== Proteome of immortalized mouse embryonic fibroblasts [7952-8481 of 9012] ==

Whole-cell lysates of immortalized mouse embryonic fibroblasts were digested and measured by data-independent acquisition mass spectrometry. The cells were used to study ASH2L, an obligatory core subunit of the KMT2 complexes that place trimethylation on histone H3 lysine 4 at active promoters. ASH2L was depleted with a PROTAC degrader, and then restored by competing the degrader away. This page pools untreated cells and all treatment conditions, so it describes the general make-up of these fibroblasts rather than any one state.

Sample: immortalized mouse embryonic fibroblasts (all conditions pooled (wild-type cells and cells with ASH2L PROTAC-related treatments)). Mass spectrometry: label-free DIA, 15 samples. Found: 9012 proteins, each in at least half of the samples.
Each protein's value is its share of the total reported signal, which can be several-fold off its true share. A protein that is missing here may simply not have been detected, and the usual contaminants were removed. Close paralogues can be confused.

symbol	description	share (ppm)
Q9CR55	UPF0547 protein C16orf87 homolog	0.75
Coq8a	Atypical kinase COQ8A, mitochondrial	0.75
Cbx6	Chromobox protein homolog 6	0.75
Epc1	Enhancer of polycomb homolog 1	0.75
Ankrd16	Ankyrin repeat domain-containing protein 16	0.75
Rab11fip2	Rab11 family-interacting protein 2	0.74
Dynlt2b	Dynein light chain Tctex-type protein 2B	0.74
Tbc1d19	TBC1 domain family, member 19	0.74
Fbxo31	F-box only protein 31	0.74
Nt5e	5'-nucleotidase	0.74
Ift46	Intraflagellar transport protein 46 homolog	0.74
Elf1	ETS-related transcription factor Elf-1	0.74
Amz2	Archaemetzincin-2	0.74
Odf2	Outer dense fiber protein 2	0.74
Kif18a	Kinesin-like protein KIF18A	0.73
Higd1a	HIG1 domain family member 1A, mitochondrial	0.73
Zc3h12c	Probable ribonuclease ZC3H12C	0.73
Gfod2	Glucose-fructose oxidoreductase domain-containing protein 2	0.73
Tasp1	Threonine aspartase 1	0.73
Sox4	Transcription factor SOX-4	0.73
Rnf187	E3 ubiquitin-protein ligase RNF187	0.73
Fanca	Fanconi anemia group A protein homolog	0.72
Cenpu	Centromere protein U	0.72
Slc25a19	Mitochondrial thiamine pyrophosphate carrier	0.72
Eno2	Gamma-enolase	0.72
Nt5m	5'(3')-deoxyribonucleotidase, mitochondrial	0.72
Med13l	Mediator of RNA polymerase II transcription subunit 13-like	0.72
Prorp	Mitochondrial ribonuclease P catalytic subunit	0.72
Zfp180	Zinc finger protein 180	0.72
Nr2c2	Nuclear receptor subfamily 2 group C member 2	0.71
Rnf169	E3 ubiquitin-protein ligase RNF169	0.71
Usp42	Ubiquitin carboxyl-terminal hydrolase 42	0.71
Haspin	Serine/threonine-protein kinase haspin	0.71
Trub1	Pseudouridylate synthase TRUB1	0.71
Zbtb21	Zinc finger and BTB domain containing 21	0.71
Plpp6	Polyisoprenoid diphosphate/phosphate phosphohydrolase PLPP6	0.71
Fem1c	Protein fem-1 homolog C	0.71
Lrrn4cl	LRRN4 C-terminal-like protein	0.71
B9d1	B9 domain-containing protein 1	0.71
Slc25a44	Solute carrier family 25 member 44	0.71
Ndufaf8	NADH dehydrogenase [ubiquinone] 1 alpha subcomplex assembly factor 8	0.71
Bbs2	BBSome complex member BBS2	0.71
Tamalin	General receptor for phosphoinositides 1-associated scaffold protein	0.7
Supt20h	Transcription factor SPT20 homolog	0.7
Khnyn	Protein KHNYN	0.7
Snn	Stannin	0.7
Il1r1	Interleukin-1 receptor type 1	0.7
Blm	RecQ-like DNA helicase BLM	0.7
Pex2	Peroxisome biogenesis factor 2	0.7
Nrg1	Pro-neuregulin-1, membrane-bound isoform	0.7
Zfp971	Zinc finger protein 971	0.7
Adgrg2	Adhesion G-protein coupled receptor G2	0.7
Top3a	DNA topoisomerase 3-alpha	0.7
Pdss2	All trans-polyprenyl-diphosphate synthase PDSS2	0.7
Sdr39u1	Epimerase family protein SDR39U1	0.7
Znf319	Zinc finger protein 319	0.69
Peli1	E3 ubiquitin-protein ligase pellino homolog 1	0.69
Ddr1	Epithelial discoidin domain-containing receptor 1	0.69
Snapc4	snRNA-activating protein complex subunit 4	0.69
Ar	Androgen receptor	0.69
Usp11	Ubiquitin carboxyl-terminal hydrolase 11	0.69
Sppl3	Signal peptide peptidase-like 3	0.69
Hmgxb4	High mobility group protein 2-like 1	0.69
Cep63	Centrosomal protein of 63 kDa	0.69
Poll	DNA polymerase lambda	0.69
Sirt7	NAD-dependent protein deacetylase sirtuin-7	0.69
Prr14l	Proline rich 14-like	0.69
Plekhj1	Pleckstrin homology domain-containing family J member 1	0.69
Heca	Hdc homolog, cell cycle regulator	0.68
Usp6nl	USP6 N-terminal-like protein	0.68
Pank1	Pantothenate kinase 1	0.68
Lnx2	Ligand of Numb protein X 2	0.68
Slc41a3	Solute carrier family 41 member 3	0.68
Clk2	Dual specificity protein kinase CLK2	0.68
Epc2	Enhancer of polycomb homolog 2	0.68
Xpa	DNA repair protein complementing XP-A cells homolog	0.68
Pgap1	GPI inositol-deacylase	0.68
Mrs2	Magnesium transporter MRS2 homolog, mitochondrial	0.68
Rpain	RPA-interacting protein	0.68
Armcx4	Armadillo repeat containing, X-linked 4	0.67
Nprl3	GATOR1 complex protein NPRL3	0.67
Hic1	Hypermethylated in cancer 1 protein	0.67
Grk5	G protein-coupled receptor kinase 5	0.67
H2-L	H-2 class I histocompatibility antigen, L-D alpha chain	0.67
Wrap73	WD repeat-containing protein WRAP73	0.66
Stx11	Syntaxin-11	0.66
C2cd5	C2 domain-containing protein 5	0.66
Atrnl1	Attractin-like protein 1	0.66
Elk3	ETS domain-containing protein Elk-3	0.66
Rnf166	E3 ubiquitin-protein ligase RNF166	0.66
Tcf7l2	Transcription factor 7-like 2	0.66
Dgkd	Diacylglycerol kinase delta	0.66
Ank1	Ankyrin-1	0.66
Znf629	Zinc finger protein 629	0.66
Pja1	E3 ubiquitin-protein ligase Praja-1	0.65
Pid1	PTB-containing, cubilin and LRP1-interacting protein	0.65
Znf507	Zinc finger protein 507	0.65
Znf48	Zinc finger protein 48	0.65
Ccser2	Serine-rich coiled-coil domain-containing protein 2	0.65
Abi3bp	ABI family member 3 binding protein	0.65
Ficd	Protein adenylyltransferase FICD	0.65
Zbtb44	Zinc finger and BTB domain-containing protein 44	0.65
Cradd	Death domain-containing protein CRADD	0.64
Plin4	Perilipin-4	0.64
S100a16	Protein S100-A16	0.64
Gnb1l	Guanine nucleotide-binding protein subunit beta-like protein 1	0.64
Zc3h3	Zinc finger CCCH domain-containing protein 3	0.64
Zfp57	Zinc finger protein 57	0.64
Ska1	SKA complex subunit 1	0.64
Mbtd1	MBT domain-containing protein 1	0.64
Nudt1	Oxidized purine nucleoside triphosphate hydrolase	0.64
Tyw3	tRNA wybutosine-synthesizing protein 3 homolog	0.64
Has2	Hyaluronan synthase 2	0.64
Spsb2	SPRY domain-containing SOCS box protein 2	0.64
Brwd1	Bromodomain and WD repeat-containing protein 1	0.63
Rev1	DNA repair protein REV1	0.63
Mettl5	rRNA N(6)-adenosine-methyltransferase METTL5	0.63
Rad54l	DNA repair and recombination protein RAD54-like	0.63
Arsk	Arylsulfatase K	0.63
Acad12	Acyl-Coenzyme A dehydrogenase family, member 12	0.63
Zfp617	Zfp617 protein	0.63
Depdc7	DEP domain-containing protein 7	0.63
Id1	DNA-binding protein inhibitor ID-1	0.63
Pomgnt2	Protein O-linked-mannose beta-1,4-N-acetylglucosaminyltransferase 2	0.62
Zranb3	DNA annealing helicase and endonuclease ZRANB3	0.62
Npnt	Nephronectin	0.62
Ppp1r35	Protein phosphatase 1 regulatory subunit 35	0.62
Tbc1d31	TBC1 domain family member 31	0.62
Ero1b	ERO1-like protein beta	0.62
Scx	Basic helix-loop-helix transcription factor scleraxis	0.62
Zfp623	Brain specific protein 5	0.62
Klrg2	Killer cell lectin-like receptor subfamily G member 2	0.62
Usp53	Ubiquitin carboxyl-terminal hydrolase 53	0.61
Sgk3	Serine/threonine-protein kinase Sgk3	0.61
Klf3	Krueppel-like factor 3	0.61
Det1	DET1 homolog	0.61
Slco3a1	Solute carrier organic anion transporter family member 3A1	0.6
Skap2	Src kinase-associated phosphoprotein 2	0.6
Rnf19b	E3 ubiquitin-protein ligase RNF19B	0.6
Hipk1	Homeodomain-interacting protein kinase 1	0.6
Chrdl1	Chordin-like protein 1	0.6
Kmt5b	Histone-lysine N-methyltransferase KMT5B	0.6
Gdpd5	Glycerophosphodiester phosphodiesterase domain-containing protein 5	0.6
Zfp362	Zinc finger protein 362	0.59
Cyria	CYFIP-related Rac1 interactor A	0.59
Evc	EvC complex member EVC	0.59
B1ARW8	Uncharacterized protein C1orf122 homolog	0.59
Nbr1	Next to BRCA1 gene 1 protein	0.59
Cd248	Endosialin	0.59
Znf574	Zinc finger protein 574	0.59
Helq	Helicase POLQ-like	0.59
Bcor	BCL-6 corepressor	0.58
Tmem179b	Transmembrane protein 179B	0.58
E2f3	Transcription factor E2F3	0.58
Cenpq	Centromere protein Q	0.58
Hoxd12	Homeobox protein Hox-D12	0.58
Znf639	Zinc finger protein 639	0.58
Phf20l1	PHD finger protein 20-like protein 1	0.57
Jade1	Protein Jade-1	0.57
Tnfrsf1a	Tumor necrosis factor receptor superfamily member 1A	0.57
Brca1	Breast cancer type 1 susceptibility protein homolog	0.57
Cep104	Centrosomal protein of 104 kDa	0.57
Tesk2	Dual specificity testis-specific protein kinase 2	0.57
Pcdh18	Protocadherin 18	0.57
Recql4	ATP-dependent DNA helicase Q4	0.57
Sdsl	Serine dehydratase-like	0.57
Cyb5d2	Neuferricin	0.57
Dcaf4	DDB1- and CUL4-associated factor 4	0.57
Camkk1	Calcium/calmodulin-dependent protein kinase kinase 1	0.57
Wrn	Bifunctional 3'-5' exonuclease/ATP-dependent helicase WRN	0.57
Ubl3	Ubiquitin-like protein 3	0.56
Nfia	Nuclear factor 1 A-type	0.56
Rara	Retinoic acid receptor alpha	0.56
Sinhcaf	SIN3-HDAC complex-associated factor	0.56
Tmem120b	Transmembrane protein 120B	0.56
Mcm8	DNA helicase MCM8	0.56
Senp6	Sentrin-specific protease 6	0.56
Deptor	DEP domain-containing mTOR-interacting protein	0.56
Hoxa11	Homeobox protein Hox-A11	0.56
Nbl1	Neuroblastoma suppressor of tumorigenicity 1	0.56
Rims2	Regulating synaptic membrane exocytosis protein 2	0.56
Spry4	Protein sprouty homolog 4	0.56
Mppe1	Metallophosphoesterase 1	0.56
2310009B15Rik	RIKEN cDNA 2310009B15 gene	0.55
Zmiz2	Zinc finger MIZ domain-containing protein 2	0.55
Gprasp3	G protein-coupled receptor associated sorting protein 3	0.55
Lrif1	Ligand-dependent nuclear receptor-interacting factor 1	0.55
Mboat2	Membrane-bound glycerophospholipid O-acyltransferase 2	0.55
Fyb1	FYN-binding protein 1	0.55
Brsk1	Serine/threonine-protein kinase BRSK1	0.55
Chml	Rab proteins geranylgeranyltransferase component A 2	0.55
Rassf7	Ras association domain-containing protein 7	0.54
Usp13	Ubiquitin carboxyl-terminal hydrolase 13	0.54
Rmi1	RecQ-mediated genome instability protein 1	0.54
Tbc1d32	Protein broad-minded	0.54
Tmem183	Transmembrane protein 183	0.54
Ccp110	Centriolar coiled-coil protein of 110 kDa	0.54
Uvssa	UV-stimulated scaffold protein A	0.54
Mis18a	Protein Mis18-alpha	0.54
Slc25a38	Mitochondrial glycine transporter	0.54
Zc3h10	Zinc finger CCCH domain-containing protein 10	0.54
Aldh5a1	Succinate-semialdehyde dehydrogenase, mitochondrial	0.54
Fam13b	Protein FAM13B	0.54
Trim7	E3 ubiquitin-protein ligase TRIM7	0.54
Ticrr	Treslin	0.54
Txlnb	Beta-taxilin	0.53
Rnf141	RING finger protein 141	0.53
Disp1	Protein dispatched homolog 1	0.53
Enpp5	Ectonucleotide pyrophosphatase/phosphodiesterase family member 5	0.53
Pltp	Phospholipid transfer protein	0.53
Sertad4	SERTA domain-containing protein 4	0.53
Gucy1a2	Guanylate cyclase soluble subunit alpha-2	0.53
Kctd20	BTB/POZ domain-containing protein KCTD20	0.53
Kif21b	Kinesin-like protein KIF21B	0.52
Hes1	Transcription factor HES-1	0.52
Plpp5	Phospholipid phosphatase 5	0.52
Lrrc32	Transforming growth factor beta activator LRRC32	0.52
Sfmbt1	Scm-like with four MBT domains protein 1	0.52
A930007A09Rik	RIKEN cDNA A930007A09 gene	0.52
Slc35e4	Solute carrier family 35 member E4	0.52
Zfp26	Zinc finger protein 26	0.52
Srpx2	Sushi repeat-containing protein SRPX2	0.52
Simc1	SUMO-interacting motif-containing protein 1	0.52
Cxadr	Coxsackievirus and adenovirus receptor homolog	0.52
Zfp266	Zinc finger protein 266	0.52
Sox11	Transcription factor SOX-11	0.52
Tnfaip1	BTB/POZ domain-containing adapter for CUL3-mediated RhoA degradation protein 2	0.52
Depdc5	GATOR1 complex protein DEPDC5	0.51
Usp54	Ubiquitin carboxyl-terminal hydrolase 54	0.51
Slc25a45	Solute carrier family 25 member 45	0.51
Ccdc8	Coiled-coil domain-containing protein 8 homolog	0.51
Vsig10	V-set and immunoglobulin domain-containing protein 10	0.51
Cdt1	DNA replication factor Cdt1	0.51
Sipa1l2	Signal-induced proliferation-associated 1-like protein 2	0.51
Tgfbi	Transforming growth factor-beta-induced protein ig-h3	0.51
Rnf145	RING finger protein 145	0.51
Mettl23	Histone-arginine methyltransferase METTL23	0.51
Mcoln1	Mucolipin-1	0.51
Bend3	BEN domain-containing protein 3	0.5
Idnk	Probable gluconokinase	0.5
Meis1	Homeobox protein Meis1	0.5
Kmt2c	Histone-lysine N-methyltransferase 2C	0.5
Nedd9	Enhancer of filamentation 1	0.5
Gpatch2l	G patch domain-containing protein 2-like	0.5
Kat14	Cysteine-rich protein 2-binding protein	0.5
Kiaa0513	Uncharacterized protein KIAA0513	0.5
Ltap1	Protein C1orf43 homolog	0.5
Dnajb9	DnaJ homolog subfamily B member 9	0.49
Coro1a	Coronin-1A	0.49
Foxo3	Forkhead box protein O3	0.49
Sirt3	NAD-dependent protein deacetylase sirtuin-3	0.49
Pot1b	Protection of telomeres protein 1	0.49
Slx4ip	Protein SLX4IP	0.49
Mto1	5-taurinomethyluridine-[tRNA] synthase subunit MTO1, mitochondrial	0.49
Sgms2	Phosphatidylcholine:ceramide cholinephosphotransferase 2	0.49
Rnf8	E3 ubiquitin-protein ligase RNF8	0.49
Fgd4	FYVE, RhoGEF and PH domain-containing protein 4	0.48
Mettl8	tRNA N(3)-cytidine methyltransferase METTL8, mitochondrial	0.48
Lamc2	Laminin subunit gamma-2	0.48
E2f5	Transcription factor E2F5	0.48
Paqr3	Progestin and adipoQ receptor family member 3	0.48
Osbpl6	Oxysterol-binding protein-related protein 6	0.48
Prr5l	Proline-rich protein 5-like	0.48
Foxj2	Forkhead box protein J2	0.48
Mpzl1	Myelin protein zero-like protein 1	0.48
Lrrc15	Leucine-rich repeat-containing protein 15	0.48
Lrig1	Leucine-rich repeats and immunoglobulin-like domains protein 1	0.48
Pik3ip1	Phosphoinositide-3-kinase-interacting protein 1	0.48
Cep44	Centrosomal protein of 44 kDa	0.48
Psd3	PH and SEC7 domain-containing protein 3	0.48
Kctd8	BTB/POZ domain-containing protein KCTD8	0.48
Resf1	Retroelement silencing factor 1	0.48
Pms1	PMS1 homolog 1, mismatch repair system component	0.47
Zbtb14	Zinc finger and BTB domain-containing protein 14	0.47
Kif18b	Kinesin-like protein KIF18B	0.47
Hoxd11	Homeobox protein Hox-D11	0.47
Ndrg4	Protein NDRG4	0.47
Tanc2	Protein TANC2	0.46
Tbc1d22b	TBC1 domain family, member 22B	0.46
Rundc1	RUN domain-containing protein 1	0.46
Mettl25b	Methyltransferase-like protein 25B	0.46
Herc3	Hect domain and RLD 3	0.46
Limk1	LIM domain kinase 1	0.46
Sema4c	Semaphorin-4C	0.46
Coa5	Cytochrome c oxidase assembly factor 5	0.46
Dlx5	Homeobox protein DLX-5	0.46
Btbd3	BTB/POZ domain-containing protein 3	0.46
Fut11	GDP-fucose protein O-fucosyltransferase 4	0.46
Smo	Protein smoothened	0.45
Zfp444	Zinc finger protein 444	0.45
Alms1	Centrosome-associated protein ALMS1	0.45
Fam110b	Protein FAM110B	0.45
Stradb	STE20-related kinase adapter protein beta	0.45
Slc38a9	Neutral amino acid transporter 9	0.45
Srrd	SRR1-like protein	0.45
Wee1	Wee1-like protein kinase	0.45
Cox10	Protoheme IX farnesyltransferase, mitochondrial	0.45
Tfpt	TCF3 fusion partner homolog	0.45
1700009N14Rik	GTP-binding nuclear protein Ran	0.44
Togaram1	TOG array regulator of axonemal microtubules protein 1	0.44
B3GNT2	N-acetyllactosaminide beta-1,3-N-acetylglucosaminyltransferase 2	0.44
Rpp21	Ribonuclease P protein subunit p21	0.44
Zfp825	Zinc finger protein 825	0.44
Htr1b	5-hydroxytryptamine receptor 1B	0.44
Zfp36	mRNA decay activator protein ZFP36	0.44
Entr1	Endosome-associated-trafficking regulator 1	0.44
Rnf220	E3 ubiquitin-protein ligase Rnf220	0.44
Dagla	Diacylglycerol lipase-alpha	0.44
Stoml1	Stomatin-like protein 1	0.43
Esco2	N-acetyltransferase ESCO2	0.43
Ift70a1	Intraflagellar transport protein 70A1	0.43
Atp23	Mitochondrial inner membrane protease ATP23 homolog	0.43
Trak2	Trafficking protein, kinesin binding 2	0.43
L1cam	Neural cell adhesion molecule L1	0.43
Atg10	Ubiquitin-like-conjugating enzyme ATG10	0.43
Errfi1	ERBB receptor feedback inhibitor 1	0.43
Kdm8	Bifunctional peptidase and arginyl-hydroxylase JMJD5	0.43
Traf4	TNF receptor-associated factor 4	0.43
Itgb8	Integrin beta-8	0.43
Cir1	Corepressor interacting with RBPJ 1	0.42
Serpinb6b	NK13	0.42
Zfhx4	Zinc finger homeobox protein 4	0.42
Znf263	Zinc finger protein 263	0.42
Nfkbie	NF-kappa-B inhibitor epsilon	0.42
Wdr90	WD repeat-containing protein 90	0.42
Sall2	Sal-like protein 2	0.42
Gpbp1l1	Vasculin-like protein 1	0.42
Adgra2	Adhesion G protein-coupled receptor A2	0.42
Katnip	Katanin-interacting protein	0.42
Q9D2X8	Uncharacterized protein C8orf76 homolog	0.42
Slc16a3	Monocarboxylate transporter 4	0.42
Cdk5rap1	Mitochondrial tRNA methylthiotransferase CDK5RAP1	0.41
Rap1gap	Rap1 GTPase-activating protein 1	0.41
Gem	GTP-binding protein GEM	0.41
Lpcat2	Lysophosphatidylcholine acyltransferase 2	0.41
Clk4	Dual specificity protein kinase CLK4	0.41
Macir	Macrophage immunometabolism regulator	0.41
Rnd1	Rho-related GTP-binding protein Rho6	0.41
Clcn2	Chloride channel protein 2	0.41
Tube1	Tubulin epsilon chain	0.41
Orc5	Origin recognition complex subunit 5	0.41
Cep164	Centrosomal protein of 164 kDa	0.41
Mllt6	Myeloid/lymphoid or mixed-lineage leukemia	0.41
Il17ra	Interleukin-17 receptor A	0.4
Trib3	Tribbles homolog 3	0.4
Phka2	Phosphorylase b kinase regulatory subunit alpha, liver isoform	0.4
Mapda	N6-Methyl-AMP deaminase	0.4
Gtf3a	Transcription factor IIIA	0.4
Asap3	Arf-GAP with SH3 domain, ANK repeat and PH domain-containing protein 3	0.4
Ifi35	Interferon-induced 35 kDa protein homolog	0.4
Abcd4	Lysosomal cobalamin transporter ABCD4	0.4
Wnk4	Serine/threonine-protein kinase WNK4	0.4
Nthl1	Endonuclease III-like protein 1	0.4
Ppp2r3c	Serine/threonine-protein phosphatase 2A regulatory subunit B'' subunit gamma	0.4
Alkbh2	DNA oxidative demethylase ALKBH2	0.4
Klf6	Krueppel-like factor 6	0.39
Tctn1	Tectonic-1	0.39
Enc1	Ectoderm-neural cortex protein 1	0.39
Pstpip1	Proline-serine-threonine phosphatase-interacting protein 1	0.39
Acss3	Acyl-CoA synthetase short-chain family member 3, mitochondrial	0.39
Cemip	Cell migration-inducing and hyaluronan-binding protein	0.39
Plxna3	Plexin-A3	0.39
Map3k11	Mitogen-activated protein kinase kinase kinase 11	0.39
Zfp871	Zinc finger protein 871	0.39
Nsl1	Kinetochore-associated protein NSL1 homolog	0.39
Tab3	TGF-beta-activated kinase 1 and MAP3K7-binding protein 3	0.39
Cep68	Centrosomal protein of 68 kDa	0.39
Tifa	TRAF-interacting protein with FHA domain-containing protein A	0.39
Nat14	Probable N-acetyltransferase 14	0.39
C2cd3	C2 domain-containing protein 3	0.39
Clock	Circadian locomoter output cycles protein kaput	0.39
Cfap97	Cilia- and flagella-associated protein 97	0.39
Lysmd3	LysM and putative peptidoglycan-binding domain-containing protein 3	0.39
Def6	Differentially expressed in FDCP 6	0.38
Rusc2	AP-4 complex accessory subunit RUSC2	0.38
Hivep2	Transcription factor HIVEP2	0.38
Casd1	N-acetylneuraminate (7)9-O-acetyltransferase	0.38
Slc16a4	Monocarboxylate transporter 5	0.38
Proser1	Proline and serine-rich protein 1	0.38
Clk1	Dual specificity protein kinase CLK1	0.38
Gm14401	Predicted gene 14401	0.37
Msl3	MSL complex subunit 3	0.37
Slc26a2	Sulfate transporter	0.37
Mns1	Meiosis-specific nuclear structural protein 1	0.37
Gas8	Dynein regulatory complex subunit 4	0.37
Invs	Inversin	0.37
Ttc39c	Tetratricopeptide repeat protein 39C	0.37
Lrp4	Low-density lipoprotein receptor-related protein 4	0.37
Cnksr3	Connector enhancer of kinase suppressor of ras 3	0.37
Prr5	Proline-rich protein 5	0.37
Spred1	Sprouty-related, EVH1 domain-containing protein 1	0.37
Cx3cl1	Fractalkine	0.37
Trdmt1	tRNA (cytosine(38)-C(5))-methyltransferase	0.37
Tcf4	Transcription factor 4	0.37
Map3k12	Mitogen-activated protein kinase kinase kinase 12	0.37
Kiaa1549	UPF0606 protein KIAA1549	0.36
Fut10	GDP-fucose protein O-fucosyltransferase 3	0.36
Btbd7	BTB/POZ domain-containing protein 7	0.36
Gramd2b	GRAM domain-containing protein 2B	0.36
Cyp4f17	Cytochrome P450, family 4, subfamily f, polypeptide 17	0.36
TCAIM	T-cell activation inhibitor, mitochondrial	0.36
Gtpbp2	GTP-binding protein 2	0.36
Zfp217	Zinc finger protein 217	0.36
Pear1	Platelet endothelial aggregation receptor 1	0.36
Fbxo17	F-box only protein 17	0.36
Dhtkd1	2-oxoadipate dehydrogenase complex component E1	0.36
Zbtb40	Zinc finger and BTB domain containing 40	0.36
C2cd2	C2 domain-containing protein 2	0.36
S100pbp	S100P-binding protein	0.36
Ip6k1	Inositol hexakisphosphate kinase 1	0.36
Tshz3	Teashirt homolog 3	0.36
Slc26a11	Sodium-independent sulfate anion transporter	0.36
Cep162	Centrosomal protein of 162 kDa	0.35
Actmap	Actin maturation protease	0.35
Ccdc77	Coiled-coil domain-containing protein 77	0.35
Tha1	L-threonine aldolase	0.35
Dusp1	Dual specificity protein phosphatase 1	0.35
Pard6b	Partitioning defective 6 homolog beta	0.35
Narf	Nuclear prelamin A recognition factor	0.35
Abca2	ATP-binding cassette sub-family A member 2	0.35
Ctdsp2	Carboxy-terminal domain RNA polymerase II polypeptide A small phosphatase 2	0.35
Prickle3	Prickle planar cell polarity protein 3	0.35
Fbln1	Fibulin-1	0.35
Marchf7	E3 ubiquitin-protein ligase MARCHF7	0.35
Poc5	Centrosomal protein POC5	0.35
Mipol1	Mirror-image polydactyly gene 1 protein homolog	0.35
Whr1	Winged helix repair factor 1	0.35
Efna5	Ephrin-A5	0.34
Ca3	Carbonic anhydrase 3	0.34
Cnnm2	Metal transporter CNNM2	0.34
Ccdc88b	Coiled-coil domain-containing protein 88B	0.34
Patj	InaD-like protein	0.34
Slc25a33	Solute carrier family 25 member 33	0.34
Zbtb17	Zinc finger and BTB domain-containing protein 17	0.34
Mtf1	Metal regulatory transcription factor 1	0.34
Evi2a	Protein EVI2A	0.34
Calml4	Calmodulin-like protein 4	0.34
Serpinb2	Plasminogen activator inhibitor 2, macrophage	0.34
Zfp747	Zinc finger protein 747	0.34
Lrrcc1	Leucine-rich repeat and coiled-coil domain-containing protein 1	0.34
Mad2l2	Mitotic spindle assembly checkpoint protein MAD2B	0.33
Fbxo46	F-box only protein 46	0.33
Fnip2	Folliculin-interacting protein 2	0.33
Pcdh9	Protocadherin 9	0.33
Cd68	Macrosialin	0.33
Snapc2	snRNA-activating protein complex subunit 2	0.33
Znf354c	Zinc finger protein 354C	0.33
Cenpp	Centromere protein P	0.33
Tob2	Protein Tob2	0.33
Lynx1	Ly-6/neurotoxin-like protein 1	0.33
Mafk	Transcription factor MafK	0.33
Vangl2	Vang-like protein 2	0.33
D17H6S56E-5	DNA segment, Chr 17, human D6S56E 5	0.33
Peg12	FRAT3	0.33
Ptgs1	Prostaglandin G/H synthase 1	0.33
Ypel2	Protein yippee-like 2	0.33
Mblac1	Metallo-beta-lactamase domain-containing protein 1	0.33
Fbf1	Fas-binding factor 1	0.33
Bmper	BMP-binding endothelial regulator protein	0.32
Mrm2	rRNA methyltransferase 2, mitochondrial	0.32
Mettl27	Methyltransferase like 27	0.32
Madd	MAP kinase-activating death domain protein	0.32
Tec	Tyrosine-protein kinase Tec	0.32
Suv39h1	Histone-lysine N-methyltransferase SUV39H1	0.32
Asxl1	Polycomb group protein ASXL1	0.32
Zc3h8	Zinc finger CCCH domain-containing protein 8	0.32
Klhl18	Kelch-like protein 18	0.32
Bicd1	Protein bicaudal D homolog 1	0.32
Zcchc4	rRNA N(6)-adenosine-methyltransferase ZCCHC4	0.32
Sec16b	Protein transport protein Sec16B	0.32
Ap5m1	AP-5 complex subunit mu-1	0.32
Foxs1	Forkhead box protein S1	0.31
Emilin2	EMILIN-2	0.31
Fbxo2	F-box only protein 2	0.31
Tmem219	Insulin-like growth factor-binding protein 3 receptor	0.31
Dcaf15	DDB1- and CUL4-associated factor 15	0.31
Kat2b	Histone acetyltransferase KAT2B	0.31
Ca8	Carbonic anhydrase-related protein	0.31
Cd34	Hematopoietic progenitor cell antigen CD34	0.31
Kat6a	Histone acetyltransferase KAT6A	0.31
Pard3b	Partitioning defective 3 homolog B	0.31
9430015G10Rik	RIKEN cDNA 9430015G10 gene	0.31
Dcaf12	DDB1- and CUL4-associated factor 12	0.31
Bbs5	BBSome complex member BBS5	0.31
Recql5	ATP-dependent DNA helicase Q5	0.31
Calb1	Calbindin	0.31
Ss18l1	Calcium-responsive transactivator	0.3
Hacd4	Very-long-chain (3R)-3-hydroxyacyl-CoA dehydratase 4	0.3
Nmes1	Normal mucosa of esophagus-specific gene 1 protein	0.3
Zswim3	Zinc finger SWIM domain-containing protein 3	0.3
Gas6	Growth arrest-specific protein 6	0.3
Akirin1	Akirin-1	0.3
Sox9	Transcription factor SOX-9	0.3
Adamts4	A disintegrin and metalloproteinase with thrombospondin motifs 4	0.3
Pdcd7	Programmed cell death protein 7	0.3
Mfsd2a	Sodium-dependent lysophosphatidylcholine symporter 1	0.3
Txnl4b	Thioredoxin-like protein 4B	0.3
Vill	Villin-like protein	0.3
Vps9d1	VPS9 domain-containing protein 1	0.3
Zc3h12a	Endoribonuclease ZC3H12A	0.3
Pik3c2b	Phosphatidylinositol-4-phosphate 3-kinase catalytic subunit type 2 beta	0.3
Mcph1	Microcephalin	0.29
Ogg1	N-glycosylase/DNA lyase	0.29
Tlr2	Toll-like receptor 2	0.29
Ninl	Ninein-like protein	0.29
Abtb2	Ankyrin repeat and BTB/POZ domain-containing protein 2	0.29
Magi2	Membrane-associated guanylate kinase, WW and PDZ domain-containing protein 2	0.29
Folr1	Folate receptor alpha	0.29
Hrob	Homologous recombination OB-fold protein	0.29
Gata3	Trans-acting T-cell-specific transcription factor GATA-3	0.29
Fancd2	Fanconi anemia group D2 protein homolog	0.29
Setd5	Histone-lysine N-methyltransferase SETD5	0.29
Bora	Protein aurora borealis	0.29
Shank2	SH3 and multiple ankyrin repeat domains protein 2	0.29
Camk4	Calcium/calmodulin-dependent protein kinase type IV	0.29
Hsd3b7	3 beta-hydroxysteroid dehydrogenase type 7	0.29
Tctn3	Tectonic-3	0.29
Itpk1	Inositol-tetrakisphosphate 1-kinase	0.29
Zfp597	Zinc finger protein 597	0.28
Gnai1	Guanine nucleotide-binding protein G(i) subunit alpha-1	0.28
Zbtb10	Zinc finger and BTB domain containing 10	0.28
Serpine2	Glia-derived nexin	0.28
Sdccag8	Serologically defined colon cancer antigen 8 homolog	0.28
Hacd1	Very-long-chain (3R)-3-hydroxyacyl-CoA dehydratase 1	0.28
Pcgf6	Polycomb group RING finger protein 6	0.28
Zrsr2-ps1	U2 small nuclear ribonucleoprotein auxiliary factor 35 kDa subunit-related protein 2-like	0.28
Vav2	Guanine nucleotide exchange factor VAV2	0.28
Slc25a26	Mitochondrial S-adenosylmethionine carrier protein	0.28
Dock8	Dedicator of cytokinesis protein 8	0.28
Klhl5	Kelch-like 5	0.28